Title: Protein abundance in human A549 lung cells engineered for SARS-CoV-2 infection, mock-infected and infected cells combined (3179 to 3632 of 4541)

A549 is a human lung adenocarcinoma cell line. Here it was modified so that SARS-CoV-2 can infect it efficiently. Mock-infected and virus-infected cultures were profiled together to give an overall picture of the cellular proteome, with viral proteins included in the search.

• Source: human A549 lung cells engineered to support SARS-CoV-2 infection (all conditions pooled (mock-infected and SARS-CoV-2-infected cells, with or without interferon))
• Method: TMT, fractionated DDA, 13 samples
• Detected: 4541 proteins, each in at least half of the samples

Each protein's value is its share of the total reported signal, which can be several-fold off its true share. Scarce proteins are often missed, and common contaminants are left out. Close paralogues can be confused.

• BCAR3 – Breast cancer anti-estrogen resistance protein 3: 27 ppm
• FCHO2 – F-BAR domain only protein 2: 27 ppm
• CD151 – CD151 antigen: 27 ppm
• XRCC4 – DNA repair protein XRCC4: 27 ppm
• AAR2 – Protein AAR2 homolog: 27 ppm
• MECP2 – Methyl-CpG-binding protein 2: 27 ppm
• CLTCL1 – Clathrin heavy chain 2: 27 ppm
• LYRM4 – LYR motif-containing protein 4: 27 ppm
• TAF7 – Transcription initiation factor TFIID subunit 7: 27 ppm
• POLR2D – DNA-directed RNA polymerase II subunit RPB4: 27 ppm
• TTC27 – Tetratricopeptide repeat protein 27: 27 ppm
• PHLDA3 – Pleckstrin homology-like domain family A member 3: 27 ppm
• CPT2 – Carnitine O-palmitoyltransferase 2, mitochondrial: 27 ppm
• CHCHD2/CHCHD2P9 – Coiled-coil-helix-coiled-coil-helix domain-containing protein 2: 27 ppm
• POLR3A – DNA-directed RNA polymerase III subunit RPC1: 27 ppm
• KRT20 – Keratin, type I cytoskeletal 20: 27 ppm
• PRPF38B – Pre-mRNA-splicing factor 38B: 27 ppm
• DCAF1 – DDB1- and CUL4-associated factor 1: 27 ppm
• UBQLN4 – Ubiquilin-4: 27 ppm
• CHD3 – Chromodomain-helicase-DNA-binding protein 3: 27 ppm
• KIF21A – Kinesin-like protein KIF21A: 27 ppm
• CTSC – Dipeptidyl peptidase 1: 27 ppm
• RHEB – GTP-binding protein Rheb: 27 ppm
• PHF3 – PHD finger protein 3: 26 ppm
• RELCH – RAB11-binding protein RELCH: 26 ppm
• HACD2 – Very-long-chain (3R)-3-hydroxyacyl-CoA dehydratase 2: 26 ppm
• GCDH – Glutaryl-CoA dehydrogenase, mitochondrial: 26 ppm
• GHDC – GH3 domain-containing protein: 26 ppm
• TMEM126A – Transmembrane protein 126A: 26 ppm
• TANC2 – Protein TANC2: 26 ppm
• COX14 – Cytochrome c oxidase assembly protein COX14: 26 ppm
• PPP4R3A – Serine/threonine-protein phosphatase 4 regulatory subunit 3A: 26 ppm
• TAOK1 – Serine/threonine-protein kinase TAO1: 26 ppm
• COG4 – Conserved oligomeric Golgi complex subunit 4: 26 ppm
• EIF4E2 – Eukaryotic translation initiation factor 4E type 2: 26 ppm
• AKAP17A – A-kinase anchor protein 17A: 26 ppm
• MCRIP1 – Mapk-regulated corepressor-interacting protein 1: 26 ppm
• PIP4K2A – Phosphatidylinositol 5-phosphate 4-kinase type-2 alpha: 26 ppm
• PIK3R4 – Phosphoinositide 3-kinase regulatory subunit 4: 26 ppm
• DCP1A – mRNA-decapping enzyme 1A: 26 ppm
• PAXX – Protein PAXX: 26 ppm
• TOMM5 – Mitochondrial import receptor subunit TOM5 homolog: 26 ppm
• COPS5 – COP9 signalosome complex subunit 5: 26 ppm
• UBAP1 – Ubiquitin-associated protein 1: 26 ppm
• PRRC2A – Protein PRRC2A: 26 ppm
• TRMT1L – tRNA (guanine(27)-N(2))-dimethyltransferase: 26 ppm
• NUB1 – NEDD8 ultimate buster 1: 26 ppm
• WDR33 – pre-mRNA 3' end processing protein WDR33: 26 ppm
• TMCO1 – Calcium load-activated calcium channel: 26 ppm
• PREPL – Prolyl endopeptidase-like: 26 ppm
• MPI – Mannose-6-phosphate isomerase: 26 ppm
• ARPC5L – Actin-related protein 2/3 complex subunit 5-like protein: 26 ppm
• TDRD7 – Tudor domain-containing protein 7: 26 ppm
• MTA1 – Metastasis-associated protein MTA1: 26 ppm
• PDLIM2 – PDZ and LIM domain protein 2: 26 ppm
• PRPS2 – Ribose-phosphate pyrophosphokinase 2: 26 ppm
• GAK – Cyclin-G-associated kinase: 26 ppm
• STT3A – Dolichyl-diphosphooligosaccharide--protein glycosyltransferase subunit STT3A: 26 ppm
• IFIT5 – Interferon-induced protein with tetratricopeptide repeats 5: 26 ppm
• CHCHD6 – MICOS complex subunit MIC25: 25 ppm
• REPIN1 – DNA-binding protein REPIN1: 25 ppm
• PKP2 – Plakophilin-2: 25 ppm
• ISCU – Iron-sulfur cluster assembly enzyme ISCU: 25 ppm
• CKMT1A/CKMT2 – Creatine kinase U-type, mitochondrial: 25 ppm
• BOLA1 – BolA-like protein 1: 25 ppm
• STRBP – Spermatid perinuclear RNA-binding protein: 25 ppm
• PIK3C3 – Phosphatidylinositol 3-kinase catalytic subunit type 3: 25 ppm
• DDX3Y – ATP-dependent RNA helicase DDX3Y: 25 ppm
• CNOT9 – CCR4-NOT transcription complex subunit 9: 25 ppm
• NADSYN1 – Glutamine-dependent NAD(+) synthetase: 25 ppm
• ZNF830 – Zinc finger protein 830: 25 ppm
• STAMBPL1 – AMSH-like protease: 25 ppm
• TACC3 – Transforming acidic coiled-coil-containing protein 3: 25 ppm
• STX5 – Syntaxin-5: 25 ppm
• ENDOD1 – Endonuclease domain-containing 1 protein: 25 ppm
• DOCK10 – Dedicator of cytokinesis protein 10: 25 ppm
• AKT1 – RAC-alpha serine/threonine-protein kinase: 25 ppm
• MAZ – Myc-associated zinc finger protein: 25 ppm
• PDIA5 – Protein disulfide-isomerase A5: 25 ppm
• WAC – WW domain-containing adapter protein with coiled-coil: 25 ppm
• IGSF3 – Immunoglobulin superfamily member 3: 25 ppm
• TTC4 – Tetratricopeptide repeat protein 4: 25 ppm
• RFC2 – Replication factor C subunit 2: 25 ppm
• WDR82 – WD repeat-containing protein 82: 25 ppm
• TTC33 – Tetratricopeptide repeat protein 33: 25 ppm
• SNX4 – Sorting nexin-4: 25 ppm
• ACY1 – Aminoacylase-1: 25 ppm
• ALKBH5 – RNA demethylase ALKBH5: 25 ppm
• GULP1 – PTB domain-containing engulfment adapter protein 1: 25 ppm
• NUDT4B/NUDT4/NUDT11/… – Diphosphoinositol polyphosphate phosphohydrolase NUDT4B: 25 ppm
• BAG5 – BAG family molecular chaperone regulator 5: 25 ppm
• PRTFDC1 – Phosphoribosyltransferase domain-containing protein 1: 25 ppm
• KDM1A – Lysine-specific histone demethylase 1A: 25 ppm
• FNDC3B – Fibronectin type III domain-containing protein 3B: 25 ppm
• QTRT2 – Queuine tRNA-ribosyltransferase accessory subunit 2: 25 ppm
• MED30 – Mediator of RNA polymerase II transcription subunit 30: 25 ppm
• YTHDC2 – 3'-5' RNA helicase YTHDC2: 25 ppm
• TP53RK – EKC/KEOPS complex subunit TP53RK: 25 ppm
• STX18 – Syntaxin-18: 25 ppm
• CDR2L – Cerebellar degeneration-related protein 2-like: 25 ppm
• NXN – Nucleoredoxin: 25 ppm
• DHX34 – Probable ATP-dependent RNA helicase DHX34: 24 ppm
• USP3 – Ubiquitin carboxyl-terminal hydrolase 3: 24 ppm
• MYADM – Myeloid-associated differentiation marker: 24 ppm
• GSKIP – GSK3B-interacting protein: 24 ppm
• TMEM33 – Transmembrane protein 33: 24 ppm
• ARHGEF2 – Rho guanine nucleotide exchange factor 2: 24 ppm
• NQO2 – Ribosyldihydronicotinamide dehydrogenase [quinone]: 24 ppm
• MPHOSPH6 – M-phase phosphoprotein 6: 24 ppm
• MICOS13 – MICOS complex subunit MIC13: 24 ppm
• TXNL4B – Thioredoxin-like protein 4B: 24 ppm
• YES1 – Tyrosine-protein kinase Yes: 24 ppm
• IQGAP2 – Ras GTPase-activating-like protein IQGAP2: 24 ppm
• CHD8 – Chromodomain-helicase-DNA-binding protein 8: 24 ppm
• RNF214 – RING finger protein 214: 24 ppm
• MAPK3 – Mitogen-activated protein kinase 3: 24 ppm
• RNASEH2C – Ribonuclease H2 subunit C: 24 ppm
• FLAD1 – FAD synthase: 24 ppm
• PNPLA6 – Patatin-like phospholipase domain-containing protein 6: 24 ppm
• SCAF8 – SR-related and CTD-associated factor 8: 24 ppm
• PHC2 – Polyhomeotic-like protein 2: 24 ppm
• ERGIC3 – Endoplasmic reticulum-Golgi intermediate compartment protein 3: 24 ppm
• HINT3 – Adenosine 5'-monophosphoramidase HINT3: 24 ppm
• EIF1AD – Probable RNA-binding protein EIF1AD: 24 ppm
• CHUK – Inhibitor of nuclear factor kappa-B kinase subunit alpha: 24 ppm
• DUS2 – tRNA-dihydrouridine(20) synthase [NAD(P)+]-like: 24 ppm
• DNAJB14 – DnaJ homolog subfamily B member 14: 24 ppm
• SMC6 – Structural maintenance of chromosomes protein 6: 24 ppm
• TERF2 – Telomeric repeat-binding factor 2: 24 ppm
• SUDS3 – Sin3 histone deacetylase corepressor complex component SDS3: 24 ppm
• NUP43 – Nucleoporin Nup43: 24 ppm
• UBE2V1 – Ubiquitin-conjugating enzyme E2 variant 1: 24 ppm
• HTRA2 – Serine protease HTRA2, mitochondrial: 24 ppm
• BLOC1S2 – Biogenesis of lysosome-related organelles complex 1 subunit 2: 23 ppm
• AFDN – Afadin: 23 ppm
• KRAS – GTPase KRas: 23 ppm
• ZFAND1 – AN1-type zinc finger protein 1: 23 ppm
• FAT1 – Protocadherin Fat 1: 23 ppm
• IFT25 – Intraflagellar transport protein 25 homolog: 23 ppm
• MCAT – Malonyl-CoA-acyl carrier protein transacylase, mitochondrial: 23 ppm
• UNC119/UNC119B – Protein unc-119 homolog A: 23 ppm
• NAT1 – Arylamine N-acetyltransferase 1: 23 ppm
• CARS: 23 ppm
• IKBKB – Inhibitor of nuclear factor kappa-B kinase subunit beta: 23 ppm
• ABCB8 – Mitochondrial potassium channel ATP-binding subunit: 23 ppm
• ATE1 – Arginyl-tRNA--protein transferase 1: 23 ppm
• POLRMT – DNA-directed RNA polymerase, mitochondrial: 23 ppm
• PYCR1 – Pyrroline-5-carboxylate reductase 1, mitochondrial: 23 ppm
• WIPF2 – WAS/WASL-interacting protein family member 2: 23 ppm
• IL16 – Pro-interleukin-16: 23 ppm
• BRF1 – Transcription factor IIIB 90 kDa subunit: 23 ppm
• DNAJC17 – DnaJ homolog subfamily C member 17: 23 ppm
• SMARCD1 – SWI/SNF-related matrix-associated actin-dependent regulator of chromatin subfamily D member 1: 23 ppm
• TIMM8B – Mitochondrial import inner membrane translocase subunit Tim8 B: 23 ppm
• RDH13 – Retinol dehydrogenase 13: 23 ppm
• RPF1 – Ribosome production factor 1: 23 ppm
• GLA – Alpha-galactosidase A: 23 ppm
• TRIP6 – Thyroid receptor-interacting protein 6: 23 ppm
• GATC – Glutamyl-tRNA(Gln) amidotransferase subunit C, mitochondrial: 23 ppm
• AAGAB – Alpha- and gamma-adaptin-binding protein p34: 23 ppm
• ZNF574 – Zinc finger protein 574: 23 ppm
• C11orf98 – Uncharacterized protein C11orf98: 23 ppm
• NOP10 – H/ACA ribonucleoprotein complex subunit 3: 23 ppm
• A0A1W2PNV4 – Actin-related protein 2/3 complex subunit 1A: 23 ppm
• C5orf22 – UPF0489 protein C5orf22: 23 ppm
• QNG1 – Queuosine 5'-phosphate N-glycosylase/hydrolase: 23 ppm
• GSK3B – Glycogen synthase kinase-3 beta: 23 ppm
• SNX8 – Sorting nexin-8: 23 ppm
• THOC7 – THO complex subunit 7: 23 ppm
• CYB5R1 – NADH-cytochrome b5 reductase 1: 23 ppm
• TRAM1 – Translocating chain-associated membrane protein 1: 23 ppm
• AGL – Glycogen debranching enzyme: 23 ppm
• OTUD6B – Deubiquitinase OTUD6B: 23 ppm
• SPECC1L – Cytospin-A: 23 ppm
• NDUFA11 – NADH dehydrogenase [ubiquinone] 1 alpha subcomplex subunit 11: 23 ppm
• CMSS1 – Protein CMSS1: 23 ppm
• TAF10 – Transcription initiation factor TFIID subunit 10: 23 ppm
• BCL2L13 – Bcl-2-like protein 13: 22 ppm
• WDR26 – WD repeat-containing protein 26: 22 ppm
• DIAPH2 – Protein diaphanous homolog 2: 22 ppm
• LSM8 – U6 snRNA-associated Sm-like protein LSm8: 22 ppm
• CC2D1B – Coiled-coil and C2 domain-containing protein 1B: 22 ppm
• DPF2 – Zinc finger protein ubi-d4: 22 ppm
• AGRN – Agrin: 22 ppm
• CHAF1A – Chromatin assembly factor 1 subunit A: 22 ppm
• TMEM109 – Voltage-gated monoatomic cation channel TMEM109: 22 ppm
• KTI12 – Protein KTI12 homolog: 22 ppm
• NUDT19 – Acyl-coenzyme A diphosphatase NUDT19: 22 ppm
• DOCK5 – Dedicator of cytokinesis protein 5: 22 ppm
• ATP6V0D1 – V-type proton ATPase subunit d 1: 22 ppm
• ATG16L1 – Autophagy-related protein 16-1: 22 ppm
• TPP1 – Tripeptidyl-peptidase 1: 22 ppm
• DGKA – Diacylglycerol kinase alpha: 22 ppm
• GINS1 – DNA replication complex GINS protein PSF1: 22 ppm
• FBLIM1 – Filamin-binding LIM protein 1: 22 ppm
• MTMR14 – Phosphatidylinositol-3,5-bisphosphate 3-phosphatase MTMR14: 22 ppm
• NBN – Nibrin: 22 ppm
• TIA1 – Cytotoxic granule associated RNA binding protein TIA1: 22 ppm
• NUP188 – Nucleoporin NUP188: 22 ppm
• RABL3 – Rab-like protein 3: 22 ppm
• ARHGEF18 – Rho guanine nucleotide exchange factor 18: 22 ppm
• SPEN – Msx2-interacting protein: 22 ppm
• PCLAF – PCNA-associated factor: 22 ppm
• C12orf57 – Protein C10: 22 ppm
• POLR2I – DNA-directed RNA polymerase II subunit RPB9: 22 ppm
• MICU2 – Calcium uptake protein 2, mitochondrial: 22 ppm
• ATXN3 – Ataxin-3: 22 ppm
• MRFAP1 – MORF4 family-associated protein 1: 22 ppm
• ERAL1 – GTPase Era, mitochondrial: 22 ppm
• SMARCAD1 – SWI/SNF-related matrix-associated actin-dependent regulator of chromatin subfamily A containing DEAD/H box 1: 22 ppm
• COA7 – Cytochrome c oxidase assembly factor 7: 22 ppm
• NMD3 – 60S ribosomal export protein NMD3: 22 ppm
• AACS – Acetoacetyl-CoA synthetase: 22 ppm
• AFAP1 – Actin filament-associated protein 1: 22 ppm
• FLYWCH2 – FLYWCH family member 2: 22 ppm
• ATP6V1H – V-type proton ATPase subunit H: 22 ppm
• KDSR – 3-ketodihydrosphingosine reductase: 22 ppm
• NCOA7 – Nuclear receptor coactivator 7: 22 ppm
• VAV2 – Guanine nucleotide exchange factor VAV2: 22 ppm
• RGPD3 – RanBP2-like and GRIP domain-containing protein 3: 22 ppm
• LSS – Lanosterol synthase: 22 ppm
• RNF114 – E3 ubiquitin-protein ligase RNF114: 22 ppm
• HAUS6 – HAUS augmin-like complex subunit 6: 22 ppm
• ALAD – Delta-aminolevulinic acid dehydratase: 22 ppm
• NUDT15 – Nucleotide triphosphate diphosphatase NUDT15: 22 ppm
• NUMBL – Numb-like protein: 22 ppm
• PDZD8 – PDZ domain-containing protein 8: 22 ppm
• TRIM65 – E3 ubiquitin-protein ligase TRIM65: 22 ppm
• TOR1B – Torsin-1B: 21 ppm
• GINS2 – DNA replication complex GINS protein PSF2: 21 ppm
• TOR1AIP2 – Torsin-1A-interacting protein 2: 21 ppm
• KIAA1143 – Uncharacterized protein KIAA1143: 21 ppm
• PEG10 – Retrotransposon-derived protein PEG10: 21 ppm
• TNFSF13B – Tumor necrosis factor ligand superfamily member 13B: 21 ppm
• NCBP2 – Nuclear cap-binding protein subunit 2: 21 ppm
• NRBF2 – Nuclear receptor-binding factor 2: 21 ppm
• DIP2B – Disco-interacting protein 2 homolog B: 21 ppm
• RALGAPB – Ral GTPase-activating protein subunit beta: 21 ppm
• UBE2D1/UBE2D4 – Ubiquitin-conjugating enzyme E2 D1: 21 ppm
• UTP20 – Small subunit processome component 20 homolog: 21 ppm
• MMUT – Methylmalonyl-CoA mutase, mitochondrial: 21 ppm
• ISYNA1 – Inositol-3-phosphate synthase 1: 21 ppm
• BCAP29 – B-cell receptor-associated protein 29: 21 ppm
• OTUD7B – OTU domain-containing protein 7B: 21 ppm
• THOC5 – THO complex subunit 5: 21 ppm
• CENPB – Major centromere autoantigen B: 21 ppm
• TCEAL4 – Transcription elongation factor A protein-like 4: 21 ppm
• LSM1 – U6 snRNA-associated Sm-like protein LSm1: 21 ppm
• OCC1 – Overexpressed in colon carcinoma 1 protein: 21 ppm
• PLCB4 – 1-phosphatidylinositol 4,5-bisphosphate phosphodiesterase beta-4: 21 ppm
• GPX1 – Glutathione peroxidase 1: 21 ppm
• CWC22 – Pre-mRNA-splicing factor CWC22 homolog: 21 ppm
• WDR70 – WD repeat-containing protein 70: 21 ppm
• LGALS8 – Galectin-8: 21 ppm
• UBASH3B – Ubiquitin-associated and SH3 domain-containing protein B: 21 ppm
• BIRC6 – Dual E2 ubiquitin-conjugating enzyme/E3 ubiquitin-protein ligase BIRC6: 21 ppm
• GGA1 – ADP-ribosylation factor-binding protein GGA1: 21 ppm
• VPS16 – Vacuolar protein sorting-associated protein 16 homolog: 21 ppm
• PCYT2 – Ethanolamine-phosphate cytidylyltransferase: 21 ppm
• NHSL3 – NHS-like protein 3: 21 ppm
• ABCC3 – ATP-binding cassette sub-family C member 3: 21 ppm
• SARG – Specifically androgen-regulated gene protein: 21 ppm
• ARFGEF2 – Brefeldin A-inhibited guanine nucleotide-exchange protein 2: 21 ppm
• TTC9C – Tetratricopeptide repeat protein 9C: 21 ppm
• SNX17 – Sorting nexin-17: 21 ppm
• WDR12 – Ribosome biogenesis protein WDR12: 21 ppm
• NOL8 – Nucleolar protein 8: 21 ppm
• TXNDC9 – Thioredoxin domain-containing protein 9: 21 ppm
• HERC4 – Probable E3 ubiquitin-protein ligase HERC4: 21 ppm
• NEK9 – Serine/threonine-protein kinase Nek9: 21 ppm
• PPP4C – Serine/threonine-protein phosphatase 4 catalytic subunit: 21 ppm
• TAB1 – TGF-beta-activated kinase 1 and MAP3K7-binding protein 1: 21 ppm
• DPH6 – Diphthine--ammonia ligase: 20 ppm
• TAP2 – Antigen peptide transporter 2: 20 ppm
• PALS1 – Protein PALS1: 20 ppm
• CCNDBP1 – Cyclin-D1-binding protein 1: 20 ppm
• TARS2 – Threonine--tRNA ligase, mitochondrial: 20 ppm
• EXOSC4 – Exosome complex component RRP41: 20 ppm
• MELTF – Melanotransferrin: 20 ppm
• RBM33 – RNA-binding protein 33: 20 ppm
• MICOS10 – MICOS complex subunit MIC10: 20 ppm
• HSPG2 – Basement membrane-specific heparan sulfate proteoglycan core protein: 20 ppm
• SAMD9 – Sterile alpha motif domain-containing protein 9: 20 ppm
• PDRG1 – p53 and DNA damage-regulated protein 1: 20 ppm
• CCDC50 – Coiled-coil domain-containing protein 50: 20 ppm
• ZNF384 – Zinc finger protein 384: 20 ppm
• NDUFB11 – NADH dehydrogenase [ubiquinone] 1 beta subcomplex subunit 11, mitochondrial: 20 ppm
• METTL1 – tRNA (guanine-N(7)-)-methyltransferase: 20 ppm
• AFG2A – ATPase family gene 2 protein homolog A: 20 ppm
• LEO1 – RNA polymerase-associated protein LEO1: 20 ppm
• POLR1F – DNA-directed RNA polymerase I subunit RPA43: 20 ppm
• BRAT1 – Integrator complex assembly factor BRAT1: 20 ppm
• HAUS8 – HAUS augmin-like complex subunit 8: 20 ppm
• TESC – Calcineurin B homologous protein 3: 20 ppm
• STK26 – Serine/threonine-protein kinase 26: 20 ppm
• ADPGK – ADP-dependent glucokinase: 20 ppm
• CREBBP – CREB-binding protein: 20 ppm
• SEPTIN6 – Septin-6: 20 ppm
• HDAC1 – Histone deacetylase 1: 20 ppm
• CFAP298 – Cilia- and flagella-associated protein 298: 20 ppm
• PRKACB – cAMP-dependent protein kinase catalytic subunit beta: 20 ppm
• TIMELESS – Protein timeless homolog: 20 ppm
• UTP25 – U3 small nucleolar RNA-associated protein 25 homolog: 20 ppm
• AKT2 – RAC-beta serine/threonine-protein kinase: 20 ppm
• ECT2 – Protein ECT2: 20 ppm
• APOO – MICOS complex subunit MIC26: 20 ppm
• YAF2 – YY1-associated factor 2: 20 ppm
• MYO5B – Unconventional myosin-Vb: 20 ppm
• MLF2 – Myeloid leukemia factor 2: 20 ppm
• PEX14 – Peroxisomal membrane protein PEX14: 20 ppm
• ZFAND6 – AN1-type zinc finger protein 6: 20 ppm
• PPP1R9B – Neurabin-2: 20 ppm
• MYO1D – Unconventional myosin-Id: 20 ppm
• ATP6V0A1 – V-type proton ATPase 116 kDa subunit a 1: 20 ppm
• STEEP1 – STING ER exit protein: 20 ppm
• THEM6 – Protein THEM6: 20 ppm
• MOSPD2 – Motile sperm domain-containing protein 2: 20 ppm
• CBR4 – 3-oxoacyl-[acyl-carrier-protein] reductase: 20 ppm
• ZC3H13 – Zinc finger CCCH domain-containing protein 13: 19 ppm
• COG1 – Conserved oligomeric Golgi complex subunit 1: 19 ppm
• PIGK – GPI-anchor transamidase: 19 ppm
• TPBG – Trophoblast glycoprotein: 19 ppm
• TRMT5 – tRNA (guanine(37)-N(1))-methyltransferase: 19 ppm
• KIAA1217 – Sickle tail protein homolog: 19 ppm
• DIS3L2 – DIS3-like exonuclease 2: 19 ppm
• FDX1 – Adrenodoxin, mitochondrial: 19 ppm
• GRB10 – Growth factor receptor-bound protein 10: 19 ppm
• MDC1 – Mediator of DNA damage checkpoint protein 1: 19 ppm
• NECTIN2 – Nectin-2: 19 ppm
• ZC3H7A – Zinc finger CCCH domain-containing protein 7A: 19 ppm
• DPCD – Protein DPCD: 19 ppm
• GALNT1 – Polypeptide N-acetylgalactosaminyltransferase 1: 19 ppm
• COMMD9 – COMM domain-containing protein 9: 19 ppm
• PBRM1 – Protein polybromo-1: 19 ppm
• STAT6 – Signal transducer and activator of transcription 6: 19 ppm
• AAMP – Angio-associated migratory cell protein: 19 ppm
• HSBP1 – Heat shock factor-binding protein 1: 19 ppm
• GPD1L – Glycerol-3-phosphate dehydrogenase 1-like protein: 19 ppm
• TAPBP – Tapasin: 19 ppm
• ARK2N – Protein ARK2N: 19 ppm
• UBE2G1 – Ubiquitin-conjugating enzyme E2 G1: 19 ppm
• BUB1B – Mitotic checkpoint serine/threonine-protein kinase BUB1 beta: 19 ppm
• HEXA – Beta-hexosaminidase subunit alpha: 19 ppm
• DAXX – Death domain-associated protein 6: 19 ppm
• XPOT – Exportin-T: 19 ppm
• IFT74 – Intraflagellar transport protein 74 homolog: 19 ppm
• ALDH3B1 – Aldehyde dehydrogenase family 3 member B1: 19 ppm
• CPSF1 – Cleavage and polyadenylation specificity factor subunit 1: 19 ppm
• CASC3 – Protein CASC3: 19 ppm
• CUL5 – Cullin-5: 19 ppm
• ARFIP2 – Arfaptin-2: 19 ppm
• RAB13 – Ras-related protein Rab-13: 19 ppm
• CLNS1A – Methylosome subunit pICln: 19 ppm
• RPS19BP1 – Active regulator of SIRT1: 19 ppm
• RAB4B – Ras-related protein Rab-4B: 19 ppm
• LZTFL1 – Leucine zipper transcription factor-like protein 1: 19 ppm
• ZNF687 – Zinc finger protein 687: 19 ppm
• WDR62 – WD repeat-containing protein 62: 19 ppm
• TRIM26 – Tripartite motif-containing protein 26: 19 ppm
• CD9 – CD9 antigen: 19 ppm
• DCAF13 – DDB1- and CUL4-associated factor 13: 19 ppm
• FOXK1 – Forkhead box protein K1: 19 ppm
• OAS1 – 2'-5'-oligoadenylate synthase 1: 18 ppm
• MED21 – Mediator of RNA polymerase II transcription subunit 21: 18 ppm
• NCK1 – SH2/SH3 adapter protein NCK1: 18 ppm
• ABRAXAS2 – BRISC complex subunit Abraxas 2: 18 ppm
• TNPO3 – Transportin-3: 18 ppm
• CASKIN2 – Caskin-2: 18 ppm
• SMURF2 – E3 ubiquitin-protein ligase SMURF2: 18 ppm
• C8orf33 – UPF0488 protein C8orf33: 18 ppm
• FBXO7 – F-box only protein 7: 18 ppm
• AUH – Methylglutaconyl-CoA hydratase, mitochondrial: 18 ppm
• DCAF7 – DDB1- and CUL4-associated factor 7: 18 ppm
• NF2 – Merlin: 18 ppm
• HSF1 – Heat shock factor protein 1: 18 ppm
• CYTH3/CYTH1/CYTH2 – Cytohesin-3: 18 ppm
• CGAS – Cyclic GMP-AMP synthase: 18 ppm
• ACTR5 – Actin-related protein 5: 18 ppm
• HGD – Homogentisate 1,2-dioxygenase: 18 ppm
• LEMD2 – LEM domain-containing protein 2: 18 ppm
• TIMM29 – Mitochondrial import inner membrane translocase subunit Tim29: 18 ppm
• DOCK1 – Dedicator of cytokinesis protein 1: 18 ppm
• TFB2M – Dimethyladenosine transferase 2, mitochondrial: 18 ppm
• ZNF330 – Zinc finger protein 330: 18 ppm
• FGD4 – FYVE, RhoGEF and PH domain-containing protein 4: 18 ppm
• OPLAH – 5-oxoprolinase: 18 ppm
• PROCR – Endothelial protein C receptor: 18 ppm
• LCN2 – Neutrophil gelatinase-associated lipocalin: 18 ppm
• REL – Proto-oncogene c-Rel: 18 ppm
• TIMMDC1 – Complex I assembly factor TIMMDC1, mitochondrial: 18 ppm
• PLEKHA7 – Pleckstrin homology domain-containing family A member 7: 18 ppm
• CDC26 – Anaphase-promoting complex subunit CDC26: 18 ppm
• ARHGAP21 – Rho GTPase-activating protein 21: 18 ppm
• EED – Polycomb protein EED: 18 ppm
• RIPK1 – Receptor-interacting serine/threonine-protein kinase 1: 18 ppm
• SCPEP1 – Retinoid-inducible serine carboxypeptidase: 18 ppm
• NSRP1 – Nuclear speckle splicing regulatory protein 1: 18 ppm
• MAPKAPK2 – MAP kinase-activated protein kinase 2: 18 ppm
• EXD2 – Exonuclease 3'-5' domain-containing protein 2: 18 ppm
• TNS4 – Tensin-4: 18 ppm
• TYMP – Thymidine phosphorylase: 18 ppm
• NDRG3 – Protein NDRG3: 18 ppm
• FOSL1 – Fos-related antigen 1: 18 ppm
• ORC2 – Origin recognition complex subunit 2: 18 ppm
• PHLDA2 – Pleckstrin homology-like domain family A member 2: 18 ppm
• RABEPK – Rab9 effector protein with kelch motifs: 18 ppm
• OTULIN – Ubiquitin thioesterase otulin: 18 ppm
• AIDA – Axin interactor, dorsalization-associated protein: 18 ppm
• ZNF579 – Zinc finger protein 579: 17 ppm
• LRSAM1 – E3 ubiquitin-protein ligase LRSAM1: 17 ppm
• BECN1 – Beclin-1: 17 ppm
• EIPR1 – EARP and GARP complex-interacting protein 1: 17 ppm
• INCENP – Inner centromere protein: 17 ppm
• PTPN6 – Tyrosine-protein phosphatase non-receptor type 6: 17 ppm
• TMED4 – Transmembrane emp24 domain-containing protein 4: 17 ppm
• PDCD2L – Programmed cell death protein 2-like: 17 ppm
• NSMCE3 – Non-structural maintenance of chromosomes element 3 homolog: 17 ppm
• SPIN1 – Spindlin-1: 17 ppm
• C2orf49 – Ashwin: 17 ppm
• AP1S2 – AP-1 complex subunit sigma-2: 17 ppm
• RHOT2 – Mitochondrial Rho GTPase 2: 17 ppm
• RPP25L – Ribonuclease P protein subunit p25-like protein: 17 ppm
• DDAH1 – N(G),N(G)-dimethylarginine dimethylaminohydrolase 1: 17 ppm
• NUBPL – Iron-sulfur cluster transfer protein NUBPL: 17 ppm
• PATJ – InaD-like protein: 17 ppm
• RAB27B – Ras-related protein Rab-27B: 17 ppm
• TLE1/TLE4 – Transducin-like enhancer protein 1: 17 ppm
• SCARB2 – Lysosome membrane protein 2: 17 ppm
• POGLUT3 – Protein O-glucosyltransferase 3: 17 ppm
• CEP131 – Centrosomal protein of 131 kDa: 17 ppm
• GTPBP1 – GTP-binding protein 1: 17 ppm
• IREB2 – Iron-responsive element-binding protein 2: 17 ppm
• PANK4 – 4'-phosphopantetheine phosphatase: 17 ppm
• AVL9 – Late secretory pathway protein AVL9 homolog: 17 ppm
• IFIT1 – Antiviral innate immune response effector IFIT1: 17 ppm
• PPP1R11 – E3 ubiquitin-protein ligase PPP1R11: 17 ppm
• ACP2 – Lysosomal acid phosphatase: 17 ppm
• ARHGAP35 – Rho GTPase-activating protein 35: 17 ppm
• Mgu – Uroporphyrinogen-III synthase: 17 ppm
• TMT1B – Thiol S-methyltransferase TMT1B: 17 ppm
• MED15 – Mediator of RNA polymerase II transcription subunit 15: 17 ppm
• PROSER2 – Proline and serine-rich protein 2: 17 ppm
• ENO3 – Beta-enolase: 17 ppm
• GOLPH3L – Golgi phosphoprotein 3-like: 17 ppm
• EVPL – Envoplakin: 17 ppm
• MAEA – E3 ubiquitin-protein transferase MAEA: 17 ppm
• XRN1 – 5'-3' exoribonuclease 1: 17 ppm
• MAP4K4 – Mitogen-activated protein kinase kinase kinase kinase 4: 17 ppm
• PLEKHA5 – Pleckstrin homology domain-containing family A member 5: 17 ppm
• NSMCE1 – Non-structural maintenance of chromosomes element 1 homolog: 17 ppm
• POLE4 – DNA polymerase epsilon subunit 4: 17 ppm
• RANBP10 – Ran-binding protein 10: 17 ppm
• ERMP1 – Endoplasmic reticulum metallopeptidase 1: 17 ppm
• STX17 – Syntaxin-17: 17 ppm